# HIP1R Huntingtin-interacting protein 1-related protein, Homo sapiens (entries 1 to 218 of 656)

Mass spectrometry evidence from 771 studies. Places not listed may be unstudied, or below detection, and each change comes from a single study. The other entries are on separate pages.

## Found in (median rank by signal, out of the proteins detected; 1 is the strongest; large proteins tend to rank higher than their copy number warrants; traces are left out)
- MCF7 and T47D cells	rank 150 of 7400 (1 study)
- K029A cells	rank 340 of 6600 (1 study)
- iPSC-derived neuronal cells	rank 490 of 7600 (1 study)
- OCI-Ly1 cells	rank 530 of 7900 (1 study)
- HCCLM3 cells	rank 490 of 5800 (1 study)
- giant cell tumor of bone cells	rank 550 of 7000 (1 study)
- prefrontal cortex	rank 620 of 8500 (1 study)
- pancreatic neuroendocrine neoplasm	rank 570 of 7000 (1 study)
- 3D intestinal model (Homo sapiens with Entamoeba histolytica)	rank 240 of 1200 (1 study)
- organotypic epidermis	rank 630 of 6700 (1 study)
- HFFF2 cells (Homo sapiens with Human betaherpesvirus 5)	rank 650 of 6800 (1 study)
- 3D intestinal model	rank 280 of 1100 (1 study)
- KM12L4a cells	rank 660 of 5600 (1 study)
- iPSC-derived neural cells	rank 810 of 8300 (1 study)
- CA1 region of hippocampus	rank 680 of 5300 (1 study)
- COR-L24 cells	rank 880 of 8500 (1 study)
- NCI-H1568 cells	rank 810 of 7200 (1 study)
- kidney tubulointerstitium	rank 820 of 6800 (1 study)
- endothelial cells	rank 670 of 4300 (1 study)
- KM12C cells	rank 850 of 6800 (1 study)
- B cells	rank 690 of 4400 (2 studies, 87 to 1300)
- liver spheroids	rank 810 of 5900 (1 study)
- luminal progenitor cells	rank 800 of 5800 (1 study)
- KM12SM cells	rank 910 of 6700 (1 study)
- stratum corneum	rank 670 of 3500 (1 study)
- pancreatic stroma	rank 840 of 5300 (1 study)
- GSC456 glioblastoma stem cells	rank 1000 of 7000 (1 study)
- perirhinal cortex	rank 840 of 4900 (1 study)
- NALM-6 cells	rank 1100 of 8100 (1 study)
- BT-20 cells	rank 1100 of 8100 (1 study)
- Calu-3 cells (Homo sapiens with Severe acute respiratory syndrome coronavirus 2)	rank 1100 of 7400 (4 studies, 210 to 1400)
- SNU-C5 cells (Homo sapiens with Escherichia coli)	rank 1200 of 9100 (1 study)
- ovarian clear cell carcinoma cells	rank 990 of 6100 (1 study)
- hippocampus	rank 840 of 4200 (3 studies, 560 to 1100)
- intestine	rank 660 of 2600 (1 study)
- kidney tubular epithelial cells	rank 1300 of 9200 (1 study)
- LNCaP AI cells	rank 1100 of 6700 (1 study)
- LM2 cells	rank 1100 of 7400 (1 study)
- aortic endothelial cells	rank 1100 of 6100 (2 studies, 660 to 1500)
- exocrine pancreas parenchyma	rank 1000 of 5900 (1 study)
- blood outgrowth endothelial cells	rank 1200 of 8300 (1 study)
- LS1034 cells	rank 1200 of 7900 (1 study)
- Calu-3 cells	rank 1200 of 7400 (2 studies, 1000 to 1300)
- entorhinal cortex	rank 980 of 4800 (1 study)
- SNU-C5 cells	rank 1300 of 8000 (1 study)
- mammary xenograft tumor (Homo sapiens with Mus musculus)	rank 1300 of 8100 (1 study)
- cardiac endothelial cells	rank 1300 of 8400 (1 study)
- UPMM3 cells	rank 820 of 3200 (1 study)
- renal proximal tubular epithelial cells (Homo sapiens with BK polyomavirus)	rank 1300 of 7500 (1 study)
- T-ALL cells	rank 1300 of 7500 (1 study)
- KM12 cells	rank 1100 of 5500 (2 studies, 760 to 1400)
- fibroblasts (Homo sapiens with human cytomegalovirus)	rank 1200 of 6600 (1 study)
- renal proximal tubular epithelial cells	rank 1300 of 7500 (1 study)
- kidney tubules	rank 1000 of 5000 (1 study)
- trophectoderm-like cells	rank 1400 of 8600 (1 study)
- MEL202 R625G-DEG cells	rank 1400 of 7900 (1 study)
- brain endothelial cells	rank 1400 of 8500 (1 study)
- BT-474 cells	rank 1200 of 5800 (4 studies, 790 to 2800)
- PSN1 cells	rank 1400 of 8900 (1 study)
- NCI-H929 cells	rank 1400 of 8500 (1 study)
- lung microvascular endothelial cells	rank 1000 of 4600 (1 study)
- endothelial colony forming cells	rank 1400 of 8300 (1 study)
- liver sinusoidal endothelial cells	rank 1300 of 6800 (1 study)
- lung endothelial cells	rank 1500 of 8500 (1 study)
- bronchial epithelial cells (Homo sapiens with Severe acute respiratory syndrome coronavirus 2)	rank 1200 of 5400 (1 study)
- RCC4 cells	rank 1300 of 6300 (1 study)
- kidney cortex	rank 1100 of 4600 (2 studies, 790 to 1400)
- MDA-MB-468 cells	rank 1300 of 6200 (4 studies, 1100 to 1300)
- hippocampal graft (Homo sapiens with Mus musculus)	rank 1400 of 7600 (1 study)
- kidney endothelial cells	rank 1500 of 8500 (1 study)
- 1321N1 cells	rank 1700 of 11000 (1 study)
- bronchial epithelial cells	rank 1200 of 5500 (1 study)
- tumor	rank 1300 of 6200 (1 study)
- TT cells	rank 1500 of 8100 (1 study)
- fibroblasts (Homo sapiens with Human betaherpesvirus 5)	rank 1400 of 6900 (1 study)
- pancreatic β-like cell spheroids	rank 810 of 2400 (1 study)
- A673 cells	rank 1300 of 5900 (2 studies, 560 to 2000)
- bronchial epithelial cells (Homo sapiens with Severe acute respiratory syndrome-related coronavirus)	rank 1200 of 5400 (1 study)
- RC-K8 cells	rank 1500 of 7800 (1 study)
- SK-MEL-28 cells	rank 1800 of 11000 (1 study)
- UPMD2 cells	rank 970 of 3200 (1 study)
- HUVEC	rank 1300 of 6000 (7 studies, 1100 to 2700)
- enteroids	rank 1400 of 6300 (1 study)
- HaCaT cells (Homo sapiens with Human alphaherpesvirus 1)	rank 1300 of 5800 (1 study)
- NIH:OVCAR-3 cells	rank 1200 of 4900 (1 study)
- trophoblast stem cells	rank 1300 of 5200 (2 studies, 600 to 1900)
- intestinal epithelial cell monolayers	rank 1300 of 5500 (1 study)
- D283 Med cells	rank 1800 of 9600 (1 study)
- HPAF-II cells	rank 1300 of 4900 (1 study)
- 1BR3-hTERT cells	rank 1600 of 7400 (1 study)
- liver endothelial cells	rank 1700 of 8400 (1 study)
- anterior lens capsule	rank 1400 of 5500 (1 study)
- pancreatic islets	rank 1300 of 4700 (3 studies, 700 to 1500)
- U2OS cells	rank 1300 of 5000 (18 studies, middle half 1200 to 1700)
- SKOV3-IP1 cells	rank 1500 of 6300 (1 study)
- mammary epithelial and breast cancer cell lines	rank 1300 of 4300 (1 study)
- HFFF-TERT fibroblasts (Homo sapiens with Human betaherpesvirus 5)	rank 1600 of 7000 (2 studies, 430 to 2800)
- aortic smooth muscle cells	rank 1400 of 5300 (1 study)
- KBM-7 cells	rank 1700 of 7500 (1 study)
- ARPE-19 cells	rank 1800 of 8300 (1 study)
- B-ALL cells	rank 840 of 1800 (1 study)
- medulloblastoma tumor	rank 1800 of 8300 (1 study)
- MCF10A cells	rank 1700 of 7200 (5 studies, 980 to 4200)
- proximal tubular epithelial cells	rank 1600 of 6400 (1 study)
- internal thoracic artery endothelial cells	rank 1100 of 3000 (1 study)
- urothelial cells	rank 1700 of 7500 (1 study)
- breast tumor	rank 1500 of 5800 (2 studies, 1400 to 1700)
- urothelial cells (Homo sapiens with BK polyomavirus)	rank 1800 of 7500 (1 study)
- SCaBER cells	rank 1500 of 5400 (1 study)
- Huh7 cells (Homo sapiens with SARS coronavirus)	rank 1600 of 6500 (1 study)
- KCNR cells	rank 1900 of 8700 (1 study)
- soleus muscle	rank 1600 of 5800 (1 study)
- MCF-7 cells	rank 1600 of 5600 (24 studies, middle half 1200 to 2500)
- NUGC cells	rank 990 of 2200 (1 study)
- brain microvascular endothelial cells	rank 1500 of 4900 (5 studies, 1000 to 2200)
- dermal lymphatic endothelial cells	rank 1400 of 4600 (1 study)
- coronary artery endothelial cells	rank 1300 of 3900 (4 studies, 1100 to 2200)
- UPMM2 cells	rank 1200 of 3000 (1 study)
- OECM-1 cells	rank 1700 of 6700 (1 study)
- peripheral blood mononuclear cells	rank 1700 of 6100 (2 studies, 1500 to 1900)
- SNU-387 cells	rank 1700 of 6300 (2 studies, 620 to 2800)
- MDA-MB-231-LM2 cells	rank 1600 of 5600 (1 study)
- umbilical vein endothelial cells	rank 1600 of 5400 (5 studies, 1300 to 2000)
- KYSE-270 cells	rank 2000 of 8300 (1 study)
- kidney	rank 1400 of 3900 (5 studies, 1100 to 1600)
- Huh7 cells (Homo sapiens with MERS coronavirus)	rank 1800 of 6900 (1 study)
- T47D cells	rank 1400 of 4300 (8 studies, middle half 1000 to 1800)
- brain	rank 1600 of 4900 (4 studies, 590 to 2200)
- pancreatic duct-like organoids	rank 1600 of 5200 (2 studies, 1500 to 1700)
- JHOC-5 cells	rank 1800 of 6900 (2 studies, 1100 to 2600)
- Kasumi-1 cells	rank 1500 of 4500 (3 studies, 1500 to 3900)
- esophagus	rank 1700 of 5800 (3 studies, 580 to 2200)
- glioblastoma tumor	rank 1300 of 3100 (1 study)
- IGROV1 cells	rank 1600 of 5200 (1 study)
- Panc 10.05 cells	rank 1700 of 5500 (1 study)
- sperm	rank 1600 of 5000 (3 studies, 750 to 5400)
- CHME3 cells	rank 1400 of 3800 (1 study)
- HPAC cells	rank 1800 of 6100 (1 study)
- Purkinje cells	rank 1300 of 3400 (1 study)
- skin	rank 1400 of 3600 (8 studies, middle half 500 to 2400)
- GAMG cells	rank 1900 of 7000 (2 studies)
- myotubes	rank 1200 of 2500 (1 study)
- pancreas	rank 1800 of 6200 (3 studies, 1300 to 2500)
- Ishikawa cells	rank 1900 of 6800 (1 study)
- HFFF2 cells	rank 1900 of 6700 (1 study)
- osteosarcoma cells	rank 2000 of 7100 (1 study)
- N/TERT-1 keratinocytes	rank 1900 of 6900 (1 study)
- ERα-CALUX cells	rank 1600 of 4700 (1 study)
- premotor cortex	rank 1400 of 3700 (1 study)
- HFFF-TERT fibroblasts (Homo sapiens with human cytomegalovirus)	rank 1800 of 5800 (1 study)
- medulloblastoma	rank 2100 of 7700 (2 studies, 1700 to 2400)
- MAST109 cells	rank 2200 of 8700 (1 study)
- fibroblasts (Homo sapiens with Murine respirovirus)	rank 2000 of 7300 (1 study)
- NB1 cells	rank 2200 of 8300 (2 studies, 870 to 3400)
- metastatic pancreatic ductal adenocarcinoma tumor	rank 2000 of 7000 (1 study)
- gastric cancer cell lines	rank 2100 of 7500 (1 study)
- SUM159PT cells	rank 1800 of 5600 (5 studies, 1300 to 3800)
- glomerulus	rank 1300 of 2900 (2 studies, 1100 to 1500)
- Ewing sarcoma xenograft tumors (Homo sapiens with Mus musculus)	rank 1800 of 5600 (1 study)
- RKO cells	rank 1800 of 5600 (8 studies, middle half 1600 to 2100)
- VL-17A cells	rank 1900 of 6100 (1 study)
- placenta barrier model	rank 2000 of 7000 (1 study)
- SaOS-2 cells	rank 1800 of 5400 (2 studies, 1300 to 2300)
- Mast97 cells	rank 2300 of 8700 (1 study)
- thymus	rank 1400 of 3100 (1 study)
- HCT116 cells	rank 1900 of 5700 (28 studies, middle half 1400 to 2300)
- keratinocytes	rank 1600 of 4200 (5 studies, 1200 to 2400)
- intrahepatic cholangiocarcinoma cell lines	rank 1300 of 2700 (1 study)
- cerebral cortex	rank 1800 of 5500 (5 studies, 1200 to 2500)
- CaOV3 cells	rank 1800 of 5000 (1 study)
- SCC61 cells	rank 1500 of 3300 (1 study)
- bone marrow mesenchymal stem cells	rank 2100 of 7100 (1 study)
- retinal pigment epithelium	rank 2100 of 7100 (1 study)
- neuroblastoma cells	rank 1000 of 1600 (1 study)
- fibroblasts	rank 2100 of 7000 (2 studies, 2000 to 2300)
- Ramos cells	rank 2100 of 6600 (3 studies, 1900 to 2500)
- HaCaT cells	rank 2200 of 7100 (4 studies, 1400 to 3600)
- embryoid bodies	rank 2200 of 7200 (1 study)
- skin organoid epidermis	rank 2200 of 7100 (1 study)
- pancreatic tumor	rank 2300 of 8200 (2 studies, 2200 to 2500)
- RMG-1 cells	rank 1300 of 2500 (1 study)
- AsPC-1 cells	rank 2100 of 6700 (1 study)
- KURAMOCHI cells	rank 1800 of 5100 (1 study)
- OE33 cells	rank 1700 of 4600 (2 studies, 1700 to 1800)
- MRC-5 cells	rank 2000 of 5900 (1 study)
- patient-derived tumoroids	rank 2100 of 6600 (1 study)
- HBEC3-KT cells	rank 1800 of 4600 (1 study)
- MRC-5 cells (Homo sapiens with Simian adenovirus Y25 with Severe acute respiratory syndrome coronavirus 2)	rank 2000 of 5900 (1 study)
- glioblastoma cells	rank 2200 of 7200 (3 studies, 570 to 5000)
- Caco-2 cells (Homo sapiens with Severe acute respiratory syndrome coronavirus 2)	rank 1900 of 5200 (3 studies, 1700 to 2000)
- foreskin fibroblasts	rank 2200 of 7200 (1 study)
- heart left ventricle	rank 1900 of 5300 (2 studies, 1500 to 2400)
- TIG-3 cells	rank 2200 of 6700 (1 study)
- iPSC-derived cardiomyocytes	rank 2400 of 8500 (2 studies, 860 to 4000)
- exocrine pancreas	rank 2000 of 5800 (2 studies, 1800 to 2300)
- EGI-1 cells	rank 2000 of 5800 (1 study)
- A549-ACE2 cells (Homo sapiens with Severe acute respiratory syndrome-related coronavirus)	rank 1800 of 4800 (1 study)
- LS180 cells	rank 2800 of 11000 (1 study)
- hepatocytes	rank 1900 of 5100 (3 studies, 1800 to 2100)
- brainstem	rank 1700 of 4000 (1 study)
- NUGC-4 cells	rank 1300 of 2300 (1 study)
- urothelial tumoroids	rank 1600 of 3800 (1 study)
- epidermis	rank 1200 of 2100 (2 studies, 970 to 1400)
- skin tumor	rank 2100 of 6500 (1 study)
- A431 cells	rank 2400 of 7900 (3 studies, 1800 to 2600)
- GP2d cells	rank 2100 of 6200 (1 study)
- tonsil	rank 1900 of 5000 (1 study)
- H441 cells	rank 2300 of 7600 (3 studies, 1800 to 2500)
- MDA-MB-231 cells	rank 2000 of 5200 (26 studies, middle half 1300 to 2200)
- HPB-ALL cells	rank 1500 of 3200 (1 study)
- AGS cells	rank 2000 of 5300 (3 studies, 1700 to 2100)
- primary hepatocytes	rank 2000 of 5400 (2 studies, 1600 to 2400)
- A-498 cells	rank 2300 of 7400 (1 study)
- white matter	rank 1600 of 3600 (3 studies, 650 to 1800)
- tumor pericytes	rank 2100 of 5600 (1 study)
- hepatocyte spheroids	rank 1600 of 3200 (3 studies, 1100 to 2100)
- hCMEC/D3 cells	rank 2100 of 5500 (2 studies, 1400 to 2800)
- iPSC-derived astrocytes	rank 2300 of 6800 (4 studies, 1700 to 3100)